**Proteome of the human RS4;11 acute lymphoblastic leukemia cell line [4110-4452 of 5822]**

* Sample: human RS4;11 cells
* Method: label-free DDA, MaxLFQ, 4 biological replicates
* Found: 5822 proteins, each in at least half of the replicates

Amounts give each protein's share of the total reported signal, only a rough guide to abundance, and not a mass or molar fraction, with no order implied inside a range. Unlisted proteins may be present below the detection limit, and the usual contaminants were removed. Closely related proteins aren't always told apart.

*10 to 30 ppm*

| gene name | accession | description |
| --- | --- | --- |
| AAMDC | Q9H7C9 | Mth938 domain-containing protein |
| ABAT | P80404 | 4-aminobutyrate aminotransferase, mitochondrial |
| ABCC4 | O15439 | ATP-binding cassette sub-family C member 4 |
| ABHD17B | Q5VST6 | Alpha/beta hydrolase domain-containing protein 17B |
| ACOX1 | Q15067 | Peroxisomal acyl-coenzyme A oxidase 1 |
| ACSL5 | Q9ULC5 | Long-chain-fatty-acid--CoA ligase 5 |
| ACSS2 | Q9NR19 | Acetyl-coenzyme A synthetase, cytoplasmic |
| ADAM17 | P78536 | Disintegrin and metalloproteinase domain-containing protein 17 |
| AFG2B | Q9BVQ7 | ATPase family gene 2 protein homolog B |
| AKAP11 | Q9UKA4 | A-kinase anchor protein 11 |
| AKAP13 | Q12802 | A-kinase anchor protein 13 |
| ALG6 | Q9Y672 | Dolichyl pyrophosphate Man9GlcNAc2 alpha-1,3-glucosyltransferase |
| ALG8 | Q9BVK2 | Dolichyl pyrophosphate Glc1Man9GlcNAc2 alpha-1,3-glucosyltransferase |
| ANAPC2 | Q9UJX6 | Anaphase-promoting complex subunit 2 |
| ANKRD17 | O75179 | Ankyrin repeat domain-containing protein 17 |
| ANXA1 | P04083 | Annexin A1 |
| APIP | Q96GX9 | Methylthioribulose-1-phosphate dehydratase |
| APOL2 | Q9BQE5 | Apolipoprotein L2 |
| APTX | Q7Z2E3 | Aprataxin |
| ARL6IP6 | Q8N6S5 | ADP-ribosylation factor-like protein 6-interacting protein 6 |
| ASDURF | L0R819 | ASNSD1 upstream open reading frame protein |
| ATF7IP | Q6VMQ6 | Activating transcription factor 7-interacting protein 1 |
| ATG7 | O95352 | Ubiquitin-like modifier-activating enzyme ATG7 |
| ATP2C1 | P98194 | Calcium-transporting ATPase type 2C member 1 |
| ATP6AP2 | O75787 | Renin receptor |
| ATP6V0D1 | P61421 | V-type proton ATPase subunit d 1 |
| ATPAF2 | Q8N5M1 | ATP synthase mitochondrial F1 complex assembly factor 2 |
| ATXN3 | P54252 | Ataxin-3 |
| BAZ2A | Q9UIF9 | Bromodomain adjacent to zinc finger domain protein 2A |
| BLOC1S3 | Q6QNY0 | Biogenesis of lysosome-related organelles complex 1 subunit 3 |
| BRAP | Q7Z569 | BRCA1-associated protein |
| BRCA1 | P38398 | Breast cancer type 1 susceptibility protein |
| C15orf40 | Q8WUR7 | UPF0235 protein C15orf40 |
| C2orf49 | Q9BVC5 | Ashwin |
| CASP1 | P29466 | Caspase-1 |
| CASP7 | P55210 | Caspase-7 |
| CAVIN1 | Q6NZI2 | Caveolae-associated protein 1 |
| CAVIN2 | O95810 | Caveolae-associated protein 2 |
| CBL | P22681 | E3 ubiquitin-protein ligase CBL |
| CBX2 | Q14781 | Chromobox protein homolog 2 |
| CBX8 | Q9HC52 | Chromobox protein homolog 8 |
| CCNH | P51946 | Cyclin-H |
| CCZ1/CCZ1B | P86791 | Vacuolar fusion protein CCZ1 homolog |
| CD320 | Q9NPF0 | CD320 antigen |
| CD33 | P20138 | Myeloid cell surface antigen CD33 |
| CD63 | P08962 | CD63 antigen |
| CD70 | P32970 | CD70 antigen |
| CDC34 | P49427 | Ubiquitin-conjugating enzyme E2 R1 |
| CDKAL1 | Q5VV42 | Threonylcarbamoyladenosine tRNA methylthiotransferase |
| CDS2 | O95674 | Phosphatidate cytidylyltransferase 2 |
| CDYL | Q9Y232 | Chromodomain Y-like protein |
| CENPB | P07199 | Major centromere autoantigen B |
| CENPH | Q9H3R5 | Centromere protein H |
| CETN3 | O15182 | Centrin-3 |
| CHMP3 | Q9Y3E7 | Charged multivesicular body protein 3 |
| CLCC1 | Q96S66 | Chloride channel CLIC-like protein 1 |
| CLCN7 | P51798 | H(+)/Cl(-) exchange transporter 7 |
| CLGN | O14967 | Calmegin |
| CLMN | Q96JQ2 | Calmin |
| CLN6 | Q9NWW5 | Ceroid-lipofuscinosis neuronal protein 6 |
| CLP1 | Q92989 | Polyribonucleotide 5'-hydroxyl-kinase Clp1 |
| CLSPN | Q9HAW4 | Claspin |
| CMC2 | Q9NRP2 | COX assembly mitochondrial protein 2 homolog |
| COA3 | Q9Y2R0 | Cytochrome c oxidase assembly factor 3 homolog, mitochondrial |
| COMMD4 | Q9H0A8 | COMM domain-containing protein 4 |
| COMMD5 | Q9GZQ3 | COMM domain-containing protein 5 |
| COQ6 | Q9Y2Z9 | Ubiquinone biosynthesis monooxygenase COQ6, mitochondrial |
| COQ7 | Q99807 | NADPH-dependent 3-demethoxyubiquinone 3-hydroxylase, mitochondrial |
| COX7A2L | O14548 | Cytochrome c oxidase subunit 7A2-like, mitochondrial |
| CRYBG1 | Q9Y4K1 | Beta/gamma crystallin domain-containing protein 1 |
| CUEDC2 | Q9H467 | CUE domain-containing protein 2 |
| CWC25 | Q9NXE8 | Pre-mRNA-splicing factor CWC25 homolog |
| CWF19L2 | Q2TBE0 | CWF19-like protein 2 |
| CYP20A1 | Q6UW02 | Cytochrome P450 20A1 |
| DCAKD | Q8WVC6 | Dephospho-CoA kinase domain-containing protein |
| DCP2 | Q8IU60 | m7GpppN-mRNA hydrolase |
| DDA1 | Q9BW61 | DET1- and DDB1-associated protein 1 |
| DENND1B | Q6P3S1 | DENN domain-containing protein 1B |
| DENND4A | Q7Z401 | C-myc promoter-binding protein |
| DENND4C | Q5VZ89 | DENN domain-containing protein 4C |
| DGAT1 | O75907 | Diacylglycerol O-acyltransferase 1 |
| DGKZ | Q13574 | Diacylglycerol kinase zeta |
| DHX40 | Q8IX18 | Probable ATP-dependent RNA helicase DHX40 |
| DNAJC21 | Q5F1R6 | DnaJ homolog subfamily C member 21 |
| DNASE2 | O00115 | Deoxyribonuclease-2-alpha |
| DOCK10 | Q96BY6 | Dedicator of cytokinesis protein 10 |
| DOK1 | Q99704 | Docking protein 1 |
| DOLPP1 | Q86YN1 | Dolichyldiphosphatase 1 |
| DPAGT1 | Q9H3H5 | UDP-N-acetylglucosamine--dolichyl-phosphate N-acetylglucosaminephosphotransferase |
| DPM3 | Q9P2X0 | Dolichol-phosphate mannosyltransferase subunit 3 |
| DSCC1 | Q9BVC3 | Sister chromatid cohesion protein DCC1 |
| DTD1 | Q8TEA8 | D-aminoacyl-tRNA deacylase 1 |
| DTNBP1 | Q96EV8 | Dysbindin |
| DUS1L | Q6P1R4 | tRNA-dihydrouridine(16/17) synthase [NAD(P)(+)]-like |
| DVL2 | O14641 | Segment polarity protein dishevelled homolog DVL-2 |
| ECSIT | Q9BQ95 | Evolutionarily conserved signaling intermediate in Toll pathway, mitochondrial |
| ELL | P55199 | RNA polymerase II elongation factor ELL |
| ELP4 | Q96EB1 | Elongator complex protein 4 |
| EMC3 | Q9P0I2 | ER membrane protein complex subunit 3 |
| ENO2 | P09104 | Gamma-enolase |
| ENO3 | P13929 | Beta-enolase |
| ERC1 | Q8IUD2 | ELKS/Rab6-interacting/CAST family member 1 |
| ERCC3 | P19447 | General transcription and DNA repair factor IIH helicase/translocase subunit XPB |
| ERMP1 | Q7Z2K6 | Endoplasmic reticulum metallopeptidase 1 |
| EXOSC1 | Q9Y3B2 | Exosome complex component CSL4 |
| F5GX68 | F5GX68 |  |
| FES | P07332 | Tyrosine-protein kinase Fes/Fps |
| FNDC3A | Q9Y2H6 | Fibronectin type-III domain-containing protein 3A |
| FOXRED1 | Q96CU9 | FAD-dependent oxidoreductase domain-containing protein 1 |
| FTSJ1 | Q9UET6 | tRNA (cytidine(32)/guanosine(34)-2'-O)-methyltransferase |
| GAS7 | O60861 | Growth arrest-specific protein 7 |
| GCHFR | P30047 | GTP cyclohydrolase 1 feedback regulatory protein |
| GEMIN2 | O14893 | Gem-associated protein 2 |
| GEMIN6 | Q8WXD5 | Gem-associated protein 6 |
| GMFB | P60983 | Glia maturation factor beta |
| GNB1L | Q9BYB4 | Guanine nucleotide-binding protein subunit beta-like protein 1 |
| GPAA1 | O43292 | GPI-anchor transamidase component GPAA1 |
| GPAT4 | Q86UL3 | Glycerol-3-phosphate acyltransferase 4 |
| GTF2A2 | P52657 | Transcription initiation factor IIA subunit 2 |
| GTF3A | Q92664 | Transcription factor IIIA |
| GTSE1 | Q9NYZ3 | G2 and S phase-expressed protein 1 |
| HAUS4 | Q9H6D7 | HAUS augmin-like complex subunit 4 |
| HDAC4 | P56524 | Histone deacetylase 4 |
| HEBP2 | Q9Y5Z4 | Heme-binding protein 2 |
| HECTD3 | Q5T447 | E3 ubiquitin-protein ligase HECTD3 |
| HECTD4 | Q9Y4D8 | Probable E3 ubiquitin-protein ligase HECTD4 |
| HIBADH | P31937 | 3-hydroxyisobutyrate dehydrogenase, mitochondrial |
| HINT3 | Q9NQE9 | Adenosine 5'-monophosphoramidase HINT3 |
| HIRA | P54198 | Protein HIRA |
| HPS6 | Q86YV9 | BLOC-2 complex member HPS6 |
| HSD17B8 | Q92506 | (3R)-3-hydroxyacyl-CoA dehydrogenase |
| HTT | P42858 | Huntingtin |
| HYCC1 | Q9BYI3 | Hyccin |
| ICAM3 | P32942 | Intercellular adhesion molecule 3 |
| IMPA2 | O14732 | Inositol monophosphatase 2 |
| INIP | Q9NRY2 | SOSS complex subunit C |
| INTS8 | Q75QN2 | Integrator complex subunit 8 |
| IRAK3 | Q9Y616 | Interleukin-1 receptor-associated kinase 3 |
| ISOC2 | Q96AB3 | Isochorismatase domain-containing protein 2 |
| KANK2 | Q63ZY3 | KN motif and ankyrin repeat domain-containing protein 2 |
| KATNB1 | Q9BVA0 | Katanin p80 WD40 repeat-containing subunit B1 |
| KCTD12 | Q96CX2 | BTB/POZ domain-containing protein KCTD12 |
| KDM2B | Q8NHM5 | Lysine-specific demethylase 2B |
| KDM4B | O94953 | Lysine-specific demethylase 4B |
| KNL1 | Q8NG31 | Outer kinetochore KNL1 complex subunit KNL1 |
| KNSTRN | Q9Y448 | Small kinetochore-associated protein |
| LCMT1 | Q9UIC8 | Leucine carboxyl methyltransferase 1 |
| LENG9 | Q96B70 | Leukocyte receptor cluster member 9 |
| LGALS8 | O00214 | Galectin-8 |
| LIN7C | Q9NUP9 | Protein lin-7 homolog C |
| LMF2 | Q9BU23 | Lipase maturation factor 2 |
| LRCH1 | Q9Y2L9 | Leucine-rich repeat and calponin homology domain-containing protein 1 |
| LRRC20 | Q8TCA0 | Leucine-rich repeat-containing protein 20 |
| LRSAM1 | Q6UWE0 | E3 ubiquitin-protein ligase LRSAM1 |
| MAP2K7 | O14733 | Dual specificity mitogen-activated protein kinase kinase 7 |
| MBD1 | Q9UIS9 | Methyl-CpG-binding domain protein 1 |
| MCTP2 | Q6DN12 | Multiple C2 and transmembrane domain-containing protein 2 |
| MED17 | Q9NVC6 | Mediator of RNA polymerase II transcription subunit 17 |
| MED18 | Q9BUE0 | Mediator of RNA polymerase II transcription subunit 18 |
| MED20 | Q9H944 | Mediator of RNA polymerase II transcription subunit 20 |
| MED25 | Q71SY5 | Mediator of RNA polymerase II transcription subunit 25 |
| MIEN1 | Q9BRT3 | Migration and invasion enhancer 1 |
| MITD1 | Q8WV92 | MIT domain-containing protein 1 |
| MKKS | Q9HB66 | Alternative protein MKKS |
| MORC2 | Q9Y6X9 | ATPase MORC2 |
| MOSPD2 | Q8NHP6 | Motile sperm domain-containing protein 2 |
| MPC2 | O95563 | Mitochondrial pyruvate carrier 2 |
| MRPL20 | Q9BYC9 | Large ribosomal subunit protein bL20m |
| MRPL55 | Q7Z7F7 | Large ribosomal subunit protein mL55 |
| MRPS14 | O60783 | Small ribosomal subunit protein uS14m |
| MT-ATP8 | P03928 | ATP synthase F(0) complex subunit 8 |
| MT-ND4 | P03905 | NADH-ubiquinone oxidoreductase chain 4 |
| MTIF3 | Q9H2K0 | Translation initiation factor IF-3, mitochondrial |
| MTM1 | Q13496 | Myotubularin |
| MTMR14 | Q8NCE2 | Phosphatidylinositol-3,5-bisphosphate 3-phosphatase MTMR14 |
| MYH7B | A7E2Y1 | Myosin-7B |
| MYL6B | P14649 | Myosin light chain 6B |
| MZT2A | Q6P582 | Mitotic-spindle organizing protein 2A |
| NAA16 | Q6N069 | N-alpha-acetyltransferase 16, NatA auxiliary subunit |
| NADSYN1 | Q6IA69 | Glutamine-dependent NAD(+) synthetase |
| NDUFB8 | O95169 | NADH dehydrogenase [ubiquinone] 1 beta subcomplex subunit 8, mitochondrial |
| NEDD1 | Q8NHV4 | Protein NEDD1 |
| NEPRO | Q6NW34 | Nucleolus and neural progenitor protein |
| NFATC2IP | Q8NCF5 | NFATC2-interacting protein |
| NFRKB | Q6P4R8 | Nuclear factor related to kappa-B-binding protein |
| NISCH | Q9Y2I1 | Nischarin |
| NKTR | P30414 | NK-tumor recognition protein |
| NRBF2 | Q96F24 | Nuclear receptor-binding factor 2 |
| NRF1 | Q16656 | Nuclear respiratory factor 1 |
| NSL1 | Q96IY1 | Kinetochore-associated protein NSL1 homolog |
| NSMCE4A | Q9NXX6 | Non-structural maintenance of chromosomes element 4 homolog A |
| NT5E | P21589 | 5'-nucleotidase |
| NUDT16L1 | Q9BRJ7 | Tudor-interacting repair regulator protein |
| OSBPL1A | Q9BXW6 | Oxysterol-binding protein-related protein 1 |
| PARG | Q86W56 | Poly(ADP-ribose) glycohydrolase |
| PARP10 | Q53GL7 | Protein mono-ADP-ribosyltransferase PARP10 |
| PARP2 | Q9UGN5 | Poly [ADP-ribose] polymerase 2 |
| PASK | Q96RG2 | PAS domain-containing serine/threonine-protein kinase |
| PCBD2 | Q9H0N5 | Pterin-4-alpha-carbinolamine dehydratase 2 |
| PDP1 | Q9P0J1 | [Pyruvate dehydrogenase [acetyl-transferring]]-phosphatase 1, mitochondrial |
| PEX5 | P50542 | Peroxisomal targeting signal 1 receptor |
| PHF2 | O75151 | Lysine-specific demethylase PHF2 |
| PI4KB | Q9UBF8 | Phosphatidylinositol 4-kinase beta |
| PISD | Q9UG56 | Phosphatidylserine decarboxylase proenzyme, mitochondrial |
| PKMYT1 | Q99640 | Membrane-associated tyrosine- and threonine-specific cdc2-inhibitory kinase |
| PLXNC1 | O60486 | Plexin-C1 |
| PMF1 | Q6P1K2 | Polyamine-modulated factor 1 |
| PMS2 | P54278 | Mismatch repair endonuclease PMS2 |
| POLE4 | Q9NR33 | DNA polymerase epsilon subunit 4 |
| POLG2 | Q9UHN1 | DNA polymerase subunit gamma-2 |
| POLR2L | P62875 | DNA-directed RNA polymerases I, II, and III subunit RPABC5 |
| PPP2CB | P62714 | Serine/threonine-protein phosphatase 2A catalytic subunit beta isoform |
| PPP2R5E | Q16537 | Serine/threonine-protein phosphatase 2A 56 kDa regulatory subunit epsilon isoform |
| PPP6R2 | O75170 | Serine/threonine-protein phosphatase 6 regulatory subunit 2 |
| PRKCB | P05771 | Protein kinase C beta type |
| PRKRIP1 | Q9H875 | PRKR-interacting protein 1 |
| PRL | P01236 | Prolactin |
| PRMT7 | Q9NVM4 | Protein arginine N-methyltransferase 7 |
| PRUNE1 | Q86TP1 | Exopolyphosphatase PRUNE1 |
| PSMC3IP | Q9P2W1 | Homologous-pairing protein 2 homolog |
| QRSL1 | Q9H0R6 | Glutamyl-tRNA(Gln) amidotransferase subunit A, mitochondrial |
| QSER1 | Q2KHR3 | Glutamine and serine-rich protein 1 |
| R3HDM1 | Q15032 | R3H domain-containing protein 1 |
| RAB43 | Q86YS6 | Ras-related protein Rab-43 |
| RAB4B | P61018 | Ras-related protein Rab-4B |
| RAB8B | Q92930 | Ras-related protein Rab-8B |
| RABGGTB | P53611 | Geranylgeranyl transferase type-2 subunit beta |
| RAD51 | Q06609 | DNA repair protein RAD51 homolog 1 |
| RALB | P11234 | Ras-related protein Ral-B |
| RBBP9 | O75884 | Serine hydrolase RBBP9 |
| RBMS1 | P29558 | RNA-binding motif, single-stranded-interacting protein 1 |
| RBPJ | Q06330 | Recombining binding protein suppressor of hairless |
| RFX5 | P48382 | DNA-binding protein RFX5 |
| RICTOR | Q6R327 | Rapamycin-insensitive companion of mTOR |
| RIGI | O95786 | Antiviral innate immune response receptor RIG-I |
| RIOK2 | Q9BVS4 | Serine/threonine-protein kinase RIO2 |
| RNF220 | Q5VTB9 | E3 ubiquitin-protein ligase RNF220 |
| ROMO1 | P60602 | Reactive oxygen species modulator 1 |
| RPAP2 | Q8IXW5 | Putative RNA polymerase II subunit B1 CTD phosphatase RPAP2 |
| RPP25L | Q8N5L8 | Ribonuclease P protein subunit p25-like protein |
| RSBN1 | Q5VWQ0 | Lysine-specific demethylase 9 |
| RWDD1 | Q9H446 | RWD domain-containing protein 1 |
| S100A13 | Q99584 | Protein S100-A13 |
| SBF1 | O95248 | Myotubularin-related protein 5 |
| SCARB2 | Q14108 | Lysosome membrane protein 2 |
| SCRN2 | Q96FV2 | Secernin-2 |
| SCRN3 | Q0VDG4 | Secernin-3 |
| SDF2 | Q99470 | Stromal cell-derived factor 2 |
| SELENOH | Q8IZQ5 | Selenoprotein H |
| SENP1 | Q9P0U3 | Sentrin-specific protease 1 |
| SETD1A | O15047 | Histone-lysine N-methyltransferase SETD1A |
| SGF29 | Q96ES7 | SAGA-associated factor 29 |
| SH2D2A | Q9NP31 | SH2 domain-containing protein 2A |
| SIGMAR1 | Q99720 | Sigma non-opioid intracellular receptor 1 |
| SINHCAF | Q9NP50 | SIN3-HDAC complex-associated factor |
| SIRT1 | Q96EB6 | NAD-dependent protein deacetylase sirtuin-1 |
| SLC12A7 | Q9Y666 | Solute carrier family 12 member 7 |
| SLC25A19 | Q9HC21 | Mitochondrial thiamine pyrophosphate carrier |
| SLMAP | Q14BN4 | Sarcolemmal membrane-associated protein |
| SMG7 | Q92540 | Nonsense-mediated mRNA decay factor SMG7 |
| SMYD3 | Q9H7B4 | Histone-lysine N-methyltransferase SMYD3 |
| SNX17 | Q15036 | Sorting nexin-17 |
| SNX30 | Q5VWJ9 | Sorting nexin-30 |
| SP110 | Q9HB58 | Sp110 nuclear body protein |
| SPCS1 | Q9Y6A9 | Signal peptidase complex subunit 1 |
| SPI1 | P17947 | Transcription factor PU.1 |
| SPTY2D1 | Q68D10 | Protein SPT2 homolog |
| STAM2 | O75886 | Signal transducing adapter molecule 2 |
| STK3 | Q13188 | Serine/threonine-protein kinase 3 |
| STX18 | Q9P2W9 | Syntaxin-18 |
| STX3 | Q13277 | Syntaxin-3 |
| STXBP1 | P61764 | Syntaxin-binding protein 1 |
| SUN1 | O94901 | SUN domain-containing protein 1 |
| SUPT4H1 | P63272 | Transcription elongation factor SPT4 |
| SURF2 | Q15527 | Surfeit locus protein 2 |
| TAF10 | Q12962 | Transcription initiation factor TFIID subunit 10 |
| TAF2 | Q6P1X5 | Transcription initiation factor TFIID subunit 2 |
| TAF7 | Q15545 | Transcription initiation factor TFIID subunit 7 |
| TAF9 | Q16594 | Transcription initiation factor TFIID subunit 9 |
| TARBP2 | Q15633 | RISC-loading complex subunit TARBP2 |
| TBC1D2B | Q9UPU7 | TBC1 domain family member 2B |
| TFEB | P19484 | Transcription factor EB |
| THADA | Q6YHU6 | tRNA (32-2'-O)-methyltransferase regulator THADA |
| THAP11 | Q96EK4 | THAP domain-containing protein 11 |
| THTPA | Q9BU02 | Thiamine-triphosphatase |
| TIFA | Q96CG3 | TRAF-interacting protein with FHA domain-containing protein A |
| TIMM23/TIMM23B | O14925 | Mitochondrial import inner membrane translocase subunit Tim23 |
| TLE4 | Q04727 | Transducin-like enhancer protein 4 |
| TMED3 | Q9Y3Q3 | Transmembrane emp24 domain-containing protein 3 |
| TMEM230 | Q96A57 | Transmembrane protein 230 |
| TMEM245 | Q9H330 | Transmembrane protein 245 |
| TMEM38B | Q9NVV0 | Trimeric intracellular cation channel type B |
| TMEM65 | Q6PI78 | Transmembrane protein 65 |
| TMUB1 | Q9BVT8 | Transmembrane and ubiquitin-like domain-containing protein 1 |
| TNFAIP8L2 | Q6P589 | Tumor necrosis factor alpha-induced protein 8-like protein 2 |
| TNRC6B | Q9UPQ9 | Trinucleotide repeat-containing gene 6B protein |
| TOP3A | Q13472 | DNA topoisomerase 3-alpha |
| TRAF6 | Q9Y4K3 | TNF receptor-associated factor 6 |
| TRAPPC12 | Q8WVT3 | Trafficking protein particle complex subunit 12 |
| TRAPPC13 | A5PLN9 | Trafficking protein particle complex subunit 13 |
| TRIAP1 | O43715 | TP53-regulated inhibitor of apoptosis 1 |
| TRIM27 | P14373 | Zinc finger protein RFP |
| TRIM38 | O00635 | E3 ubiquitin-protein ligase TRIM38 |
| TRIO | O75962 | Triple functional domain protein |
| TRIT1 | Q9H3H1 | tRNA dimethylallyltransferase |
| TSEN2 | Q8NCE0 | tRNA-splicing endonuclease subunit Sen2 |
| TSEN54 | Q7Z6J9 | tRNA-splicing endonuclease subunit Sen54 |
| TTC19 | Q6DKK2 | Tetratricopeptide repeat protein 19, mitochondrial |
| TTC5 | Q8N0Z6 | Tetratricopeptide repeat protein 5 |
| TUBGCP4 | Q9UGJ1 | Gamma-tubulin complex component 4 |
| TWF1 | Q12792 | Twinfilin-1 |
| TYMP | P19971 | Thymidine phosphorylase |
| UBAC1 | Q9BSL1 | Ubiquitin-associated domain-containing protein 1 |
| UBAC2 | Q8NBM4 | Ubiquitin-associated domain-containing protein 2 |
| UBN1 | Q9NPG3 | Ubinuclein-1 |
| UBP1 | Q9NZI7 | Upstream-binding protein 1 |
| UGDH | O60701 | UDP-glucose 6-dehydrogenase |
| UNC93B1 | Q9H1C4 | Protein unc-93 homolog B1 |
| USP1 | O94782 | Ubiquitin carboxyl-terminal hydrolase 1 |
| UXT | Q9UBK9 | Protein UXT |
| VMA21 | Q3ZAQ7 | Vacuolar ATPase assembly integral membrane protein VMA21 |
| VPS11 | Q9H270 | Vacuolar protein sorting-associated protein 11 homolog |
| VPS13D | Q5THJ4 | Intermembrane lipid transfer protein VPS13D |
| VPS16 | Q9H269 | Vacuolar protein sorting-associated protein 16 homolog |
| VPS18 | Q9P253 | Vacuolar protein sorting-associated protein 18 homolog |
| VPS37A | Q8NEZ2 | Vacuolar protein sorting-associated protein 37A |
| VPS45 | Q9NRW7 | Vacuolar protein sorting-associated protein 45 |
| VRK3 | Q8IV63 | Serine/threonine-protein kinase VRK3 |
| WASHC3 | Q9Y3C0 | WASH complex subunit 3 |
| WDR62 | O43379 | WD repeat-containing protein 62 |
| WDR89 | Q96FK6 | WD repeat-containing protein 89 |
| XPNPEP3 | Q9NQH7 | Xaa-Pro aminopeptidase 3 |
| ZC4H2 | Q9NQZ6 | Zinc finger C4H2 domain-containing protein |
| ZNF24 | P17028 | Zinc finger protein 24 |
| ZNF346 | Q9UL40 | Zinc finger protein 346 |
| ZNF460 | Q14592 | Zinc finger protein 460 |
| ZNF48 | Q96MX3 | Zinc finger protein 48 |
| ZNF516 | Q92618 | Zinc finger protein 516 |
| ZNF592 | Q92610 | Zinc finger protein 592 |
| ZNF629 | Q9UEG4 | Zinc finger protein 629 |
| ZNF644 | Q9H582 | Zinc finger protein 644 |
| ZNF668 | Q96K58 | Zinc finger protein 668 |
| ZNF687 | Q8N1G0 | Zinc finger protein 687 |